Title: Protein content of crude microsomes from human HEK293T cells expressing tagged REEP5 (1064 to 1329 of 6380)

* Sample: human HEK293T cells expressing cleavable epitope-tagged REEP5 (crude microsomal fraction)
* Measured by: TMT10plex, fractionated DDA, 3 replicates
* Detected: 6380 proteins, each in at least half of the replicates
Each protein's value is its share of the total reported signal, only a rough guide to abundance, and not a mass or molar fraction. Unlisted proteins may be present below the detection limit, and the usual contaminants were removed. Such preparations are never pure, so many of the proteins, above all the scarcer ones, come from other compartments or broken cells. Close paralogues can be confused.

Rank	Symbol	Protein id	Abundance (%)	Usual location
1064	TSPAN3	O60637	0.017	membrane
1065	DRG1	Q9Y295	0.017	nucleus and cytoplasm
1066	ENAH	Q8N8S7	0.017	cytoplasm and cytoskeleton
1067	TM9SF4	Q92544	0.017	membrane and Golgi
1068	SEC23IP	Q9Y6Y8	0.017	cytoplasmic vesicle and copii-coated vesicle membrane
1069	DNAAF5	Q86Y56	0.017	cytoplasm and dynein axonemal particle
1070	SLC25A3	Q00325	0.017	mitochondrion
1071	KNOP1	Q1ED39	0.017	nucleus and nucleolus
1072	TMX3	Q96JJ7	0.017	endoplasmic reticulum
1073	TP53	P04637	0.017	cytoplasm and nucleus
1074	NOLC1	Q14978	0.017	nucleus and nucleolus
1075	CYFIP2	Q96F07	0.017	cytoplasm and nucleus
1076	PRPF31	Q8WWY3	0.017	nucleus and cajal body
1077	CSNK2A1	P68400	0.017	nucleus
1078	RAB11FIP1	Q6WKZ4	0.017	recycling endosome and cytoplasmic vesicle
1079	PPP1CC	P36873	0.016	cytoplasm and nucleus
1080	ETF1	P62495	0.016	cytoplasm
1081	NAA16	Q6N069	0.016	
1082	UBAC2	Q8NBM4	0.016	endoplasmic reticulum
1083	NSFL1C	Q9UNZ2	0.016	nucleus and Golgi
1084	CWC22	Q9HCG8	0.016	nucleus
1085	EIF2S1	P05198	0.016	cytoplasm and stress granule
1086	NUDC	Q9Y266	0.016	cytoplasm and cytoskeleton
1087	BYSL	Q13895	0.016	cytoplasm and nucleus
1088	DSG2	Q14126	0.016	cell membrane and cell junction
1089	RAB13	P51153	0.016	cell membrane and cytoplasmic vesicle membrane
1090	LARP7	Q4G0J3	0.016	nucleus and nucleoplasm
1091	RNF40	O75150	0.016	nucleus
1092	DHCR24	Q15392	0.016	endoplasmic reticulum and Golgi
1093	PTMA	P06454	0.016	nucleus
1094	PPP1R12A	O14974	0.016	cytoplasm and cytoskeleton
1095	PELP1	Q8IZL8	0.016	nucleus and nucleolus
1096	GOLGA4	Q13439	0.016	cytoplasm and Golgi
1097	BZW1	Q7L1Q6	0.016	
1098	CDK13	Q14004	0.016	nucleus
1099	AP3D1	O14617	0.016	cytoplasm and Golgi
1100	MARCKSL1	P49006	0.016	cytoplasm and cytoskeleton
1101	DIAPH3	Q9NSV4	0.016	cytoplasm and nucleus
1102	UTP6	Q9NYH9	0.016	nucleus and nucleolus
1103	PGRMC2	O15173	0.016	membrane and nucleus
1104	ANXA11	P50995	0.016	cytoplasm and melanosome
1105	TBL3	Q12788	0.016	nucleus and nucleolus
1106	CHCHD3	Q9NX63	0.016	mitochondrion and cytoplasm
1107	NOL12	Q9UGY1	0.016	nucleus and nucleolus
1108	PSMB1	P20618	0.016	cytoplasm and nucleus
1109	PPA1	Q15181	0.016	cytoplasm
1110	COPS2	P61201	0.016	cytoplasm and nucleus
1111	SPAG9	O60271	0.016	cytoplasm and perinuclear region
1112	HERC5	Q9UII4	0.016	cytoplasm and perinuclear region
1113	NES	P48681	0.016	
1114	CFL2	Q9Y281	0.016	nucleus and cytoplasm
1115	PPM1G	O15355	0.016	cytoplasm and membrane
1116	RPL39	P62891	0.016	cytoplasm
1117	PPIG	Q13427	0.016	nucleus
1118	UBQLN1	Q9UMX0	0.016	cytoplasm and nucleus
1119	CPSF7	Q8N684	0.016	nucleus and cytoplasm
1120	PPP3CA	Q08209	0.016	cytoplasm and cell membrane
1121	YIPF5	Q969M3	0.016	endoplasmic reticulum and Golgi
1122	RUFY1	Q96T51	0.016	early endosome membrane
1123	SEPTIN9	Q9UHD8	0.016	cytoplasm and cytoskeleton
1124	RRS1	Q15050	0.016	nucleus and nucleolus
1125	MYO1D	O94832	0.016	cytoplasm and perikaryon
1126	UPF3B	Q9BZI7	0.016	nucleus and cytoplasm
1127	LRP1	Q07954	0.016	cell membrane and membrane
1128	EIF2B1	Q14232	0.016	cytoplasm and cytosol
1129	NCSTN	Q92542	0.016	membrane and cytoplasmic vesicle membrane
1130	MLEC	Q14165	0.015	endoplasmic reticulum
1131	RPS6KA2	Q15349	0.015	nucleus and cytoplasm
1132	STEAP3	Q658P3	0.015	endosome membrane
1133	NRDC	O43847	0.015	mitochondrion and cell projection
1134	ALDH18A1	P54886	0.015	mitochondrion
1135	MAGED1	Q9Y5V3	0.015	cytoplasm and cell membrane
1136	ABCC4	O15439	0.015	basolateral cell membrane and apical cell membrane
1137	NOM1	Q5C9Z4	0.015	nucleus and nucleolus
1138	ACTR1A	P61163	0.015	cytoplasm and cytoskeleton
1139	SART1	O43290	0.015	nucleus
1140	CNP	P09543	0.015	membrane and melanosome
1141	ATP5PD	O75947	0.015	mitochondrion
1142	LRRFIP1	Q32MZ4	0.015	nucleus and cytoplasm
1143	SSR1	P43307	0.015	endoplasmic reticulum
1144	P3H1	Q32P28	0.015	endoplasmic reticulum and secreted
1145	TMUB1	Q9BVT8	0.015	membrane and postsynaptic cell membrane
1146	TMED4	Q7Z7H5	0.015	endoplasmic reticulum
1147	EXOSC10	Q01780	0.015	cytoplasm and nucleus
1148	STX4	Q12846	0.015	cell membrane and cell projection
1149	ATP6V1C1	P21283	0.015	cytoplasmic vesicle and secretory vesicle
1150	CEP135	Q66GS9	0.015	cytoplasm and cytoskeleton
1151	SDHA	P31040	0.015	mitochondrion
1152	AKR1B1	P15121	0.015	cytoplasm
1153	USP5	P45974	0.015	cytoplasm and stress granule
1154	CD47	Q08722	0.015	cell membrane
1155	USP10	Q14694	0.015	cytoplasm and nucleus
1156	NOL9	Q5SY16	0.015	nucleus and nucleolus
1157	PABPC4L	P0CB38	0.015	
1158	NCAPD2	Q15021	0.015	nucleus and cytoplasm
1159	FH	P07954	0.015	mitochondrion and cytoplasm
1160	SRPK2	P78362	0.015	cytoplasm and nucleus
1161	BNIP1	Q12981	0.015	endoplasmic reticulum and mitochondrion
1162	CDC42BPA	Q5VT25	0.015	cytoplasm and cell projection
1163	ANKRD17	O75179	0.015	cytoplasm and nucleus
1164	ACBD3	Q9H3P7	0.015	Golgi and mitochondrion
1165	RAB39A	Q14964	0.015	cell membrane and cytoplasmic vesicle
1166	SLTM	Q9NWH9	0.015	nucleus
1167	VAMP7	P51809	0.015	cytoplasmic vesicle and secretory vesicle membrane
1168	SRPK1	Q96SB4	0.015	cytoplasm and nucleus
1169	HM13	Q8TCT9	0.015	endoplasmic reticulum and membrane
1170	FARSA	Q9Y285	0.015	cytoplasm
1171	HMGB2	P26583	0.015	nucleus and chromosome
1172	UBA2	Q9UBT2	0.015	cytoplasm and nucleus
1173	CHD7	Q9P2D1	0.015	nucleus and nucleolus
1174	HCFC1	P51610	0.015	cytoplasm and nucleus
1175	GLUD2	P49448	0.015	mitochondrion
1176	SLC39A10	Q9ULF5	0.015	cell membrane and apical cell membrane
1177	EIF2AK2	P19525	0.015	cytoplasm and nucleus
1178	YTHDF2	Q9Y5A9	0.015	cytoplasm and cytosol
1179	EIF3F	O00303	0.015	cytoplasm
1180	PTBP2	Q9UKA9	0.015	nucleus
1181	STRN	O43815	0.015	cytoplasm and membrane
1182	SHMT2	P34897	0.015	mitochondrion and cytoplasm
1183	RRP8	O43159	0.015	nucleus and nucleolus
1184	NAA10	P41227	0.014	cytoplasm and nucleus
1185	RCN2	Q14257	0.014	endoplasmic reticulum
1186	DCAF12	Q5T6F0	0.014	cytoplasm and cytoskeleton
1187	SNRPD1	P62314	0.014	cytoplasm and cytosol
1188	SEC61beta_bait	SEC61beta_bait	0.014	
1189	SIN3A	Q96ST3	0.014	nucleus and nucleolus
1190	HSPA13	P48723	0.014	microsome and endoplasmic reticulum
1191	NRAS	P01111	0.014	cell membrane and Golgi
1192	SCAF11	Q99590	0.014	nucleus
1193	BPNT1	O95861	0.014	
1194	GPD1L	Q8N335	0.014	cytoplasm
1195	SIGMAR1	Q99720	0.014	nucleus and cytoplasmic vesicle
1196	MAP1B	P46821	0.014	cytoplasm and cytoskeleton
1197	KPNA3	O00505	0.014	cytoplasm and nucleus
1198	COPG2	Q9UBF2	0.014	cytoplasm and cytosol
1199	ABHD6	Q9BV23	0.014	late endosome membrane and lysosome
1200	UBQLN2	Q9UHD9	0.014	cytoplasm and nucleus
1201	ASCC3	Q8N3C0	0.014	nucleus and cytoplasm
1202	NUP160	Q12769	0.014	nucleus and nuclear pore complex
1203	HMBS	P08397	0.014	cytoplasm and cytosol
1204	TRMT1L	Q7Z2T5	0.014	nucleus and nucleolus
1205	GOLGA5	Q8TBA6	0.014	Golgi
1206	CMSS1	Q9BQ75	0.014	
1207	CKMT1A	P12532	0.014	mitochondrion
1208	NOP16	Q9Y3C1	0.014	nucleus and nucleolus
1209	DNM1L	O00429	0.014	cytoplasm and cytosol
1210	AFG3L2	Q9Y4W6	0.014	mitochondrion
1211	ADAM17	P78536	0.014	cell membrane
1212	RABEP1	Q15276	0.014	cytoplasm and early endosome
1213	TTC27	Q6P3X3	0.014	
1214	STXBP3	O00186	0.014	cytoplasm and cytosol
1215	CPSF2	Q9P2I0	0.014	nucleus
1216	DHX37	Q8IY37	0.014	nucleus and nucleolus
1217	AMOT	Q4VCS5	0.014	cell junction and tight junction
1218	CLUH	O75153	0.014	cytoplasm and cytoplasmic granule
1219	ATP2C1	P98194	0.014	Golgi
1220	ILVBL	A1L0T0	0.014	endoplasmic reticulum
1221	PDIA5	Q14554	0.014	endoplasmic reticulum
1222	CAND2	O75155	0.014	nucleus
1223	KRAS	P01116	0.014	cell membrane and endomembrane system
1224	CDK2	P24941	0.014	cytoplasm and cytoskeleton
1225	RFC2	P35250	0.014	nucleus
1226	TMED7	Q9Y3B3	0.014	endoplasmic reticulum and Golgi
1227	DDRGK1	Q96HY6	0.014	endoplasmic reticulum
1228	OAT	P04181	0.014	mitochondrion
1229	HBS1L	Q9Y450	0.014	cytoplasm
1230	POLR2B	P30876	0.014	nucleus
1231	RO60	P10155	0.014	cytoplasm
1232	GOSR1	O95249	0.014	Golgi
1233	ISY1	Q9ULR0	0.014	nucleus
1234	RHOG	P84095	0.014	cell membrane
1235	CCDC88A	Q3V6T2	0.014	cell membrane and cytoplasm
1236	LETM1	O95202	0.014	mitochondrion
1237	PSPC1	Q8WXF1	0.014	nucleus and nucleolus
1238	CDK6	Q00534	0.014	cytoplasm and nucleus
1239	NAP1L1	P55209	0.014	nucleus and melanosome
1240	MAGED2	Q9UNF1	0.014	
1241	ECPAS	Q5VYK3	0.014	endoplasmic reticulum and endosome
1242	STOML2	Q9UJZ1	0.014	cell membrane and mitochondrion
1243	FKBP9	O95302	0.014	endoplasmic reticulum
1244	PPFIA1	Q13136	0.014	cytoplasm and cell cortex
1245	ARPC1A	Q92747	0.014	cytoplasm and cytoskeleton
1246	PDZD8	Q8NEN9	0.014	endoplasmic reticulum
1247	GSTO1	P78417	0.014	cytoplasm and cytosol
1248	CCDC59	Q9P031	0.014	nucleus
1249	MTOR	P42345	0.014	lysosome and endoplasmic reticulum
1250	ACTR1B	P42025	0.014	cytoplasm and cytoskeleton
1251	H1-0	P07305	0.014	nucleus and chromosome
1252	TIMM44	O43615	0.014	mitochondrion
1253	ATP5PO	P48047	0.014	mitochondrion
1254	NDUFS1	P28331	0.014	mitochondrion
1255	LSM6	P62312	0.014	cytoplasm and nucleus
1256	EMG1	Q92979	0.014	nucleus and nucleolus
1257	TSFM	P43897	0.014	mitochondrion
1258	FLOT2	Q14254	0.014	cell membrane and membrane
1259	PLCG1	P19174	0.014	cell projection and lamellipodium
1260	DPYSL2	Q16555	0.014	cytoplasm and cytosol
1261	ERH	P84090	0.014	nucleus
1262	SCRIB	Q14160	0.014	cell membrane and cell junction
1263	CCDC134	Q9H6E4	0.014	endoplasmic reticulum and secreted
1264	CTNNBL1	Q8WYA6	0.014	nucleus and cytoplasm
1265	ACAA1	P09110	0.014	peroxisome
1266	PEX3	P56589	0.014	peroxisome
1267	FDPS	P14324	0.014	cytoplasm
1268	CDC123	O75794	0.013	cytoplasm
1269	MYL12B	O14950	0.013	
1270	CEP290	O15078	0.013	cytoplasm and cytoskeleton
1271	RBM10	P98175	0.013	nucleus
1272	CUL4A	Q13619	0.013	
1273	CENPF	P49454	0.013	cytoplasm and perinuclear region
1274	ATP6V1E1	P36543	0.013	apical cell membrane and cytoplasmic vesicle
1275	HSD17B11	Q8NBQ5	0.013	endoplasmic reticulum and lipid droplet
1276	SMG5	Q9UPR3	0.013	cytoplasm and nucleus
1277	RBM12B	Q8IXT5	0.013	
1278	CUL1	Q13616	0.013	
1279	RNPEP	Q9H4A4	0.013	secreted
1280	XPO5	Q9HAV4	0.013	nucleus and cytoplasm
1281	AKAP8L	Q9ULX6	0.013	nucleus and pml body
1282	TRRAP	Q9Y4A5	0.013	nucleus
1283	PDHB	P11177	0.013	mitochondrion
1284	POLD1	P28340	0.013	nucleus
1285	SKIC8	Q9GZS3	0.013	nucleus and cytoplasm
1286	PTPN11	Q06124	0.013	cytoplasm and nucleus
1287	NEXN	Q0ZGT2	0.013	cytoplasm and cytoskeleton
1288	EXOSC2	Q13868	0.013	cytoplasm and nucleus
1289	LEMD2	Q8NC56	0.013	nucleus and cytoplasm
1290	RPL37	P61927	0.013	cytoplasm
1291	YES1	P07947	0.013	cell membrane and cytoplasm
1292	GTF3C5	Q9Y5Q8	0.013	nucleus
1293	EEF1E1	O43324	0.013	cytoplasm and cytosol
1294	FUBP1	Q96AE4	0.013	nucleus
1295	PITRM1	Q5JRX3	0.013	mitochondrion
1296	TMED2	Q15363	0.013	cytoplasmic vesicle membrane and cytoplasmic vesicle
1297	MSH6	P52701	0.013	nucleus and chromosome
1298	CBS	P35520	0.013	cytoplasm and nucleus
1299	CD2AP	Q9Y5K6	0.013	cytoplasm and cytoskeleton
1300	LSS	P48449	0.013	endoplasmic reticulum
1301	FANCD2	Q9BXW9	0.013	nucleus
1302	DDX10	Q13206	0.013	cytoplasm and nucleus
1303	PPP1CB	P62140	0.013	cytoplasm and nucleus
1304	PDS5A	Q29RF7	0.013	nucleus
1305	IGF2BP2	Q9Y6M1	0.013	nucleus and cytoplasm
1306	ACOX1	Q15067	0.013	peroxisome
1307	APEX1	P27695	0.013	nucleus and nucleolus
1308	PSMB2	P49721	0.013	cytoplasm and nucleus
1309	SAE1	Q9UBE0	0.013	nucleus
1310	HNRNPH2	P55795	0.013	nucleus and nucleoplasm
1311	RBM25	P49756	0.013	nucleus and cytoplasm
1312	SQLE	Q14534	0.013	microsome membrane and endoplasmic reticulum
1313	IDH1	O75874	0.013	cytoplasm and cytosol
1314	H2BC20P	Q6DN03	0.013	nucleus and chromosome
1315	M6PR	P20645	0.013	lysosome
1316	CDC40	O60508	0.013	nucleus
1317	MSI2	Q96DH6	0.013	cytoplasm
1318	ISOC1	Q96CN7	0.013	
1319	CMAS	Q8NFW8	0.013	nucleus
1320	TFG	Q92734	0.013	endoplasmic reticulum
1321	MAGOH	P61326	0.013	nucleus and cytoplasm
1322	DNAJC1	Q96KC8	0.013	endoplasmic reticulum and nucleus
1323	FKBP2	P26885	0.013	endoplasmic reticulum
1324	TAGLN2	P37802	0.013	
1325	SRSF11	Q05519	0.013	nucleus
1326	DYNC2H1	Q8NCM8	0.013	cytoplasm and cytoskeleton
1327	EXOSC8	Q96B26	0.013	cytoplasm and nucleus
1328	EHD4	Q9H223	0.013	early endosome membrane and recycling endosome membrane
1329	ACAT1	P24752	0.013	mitochondrion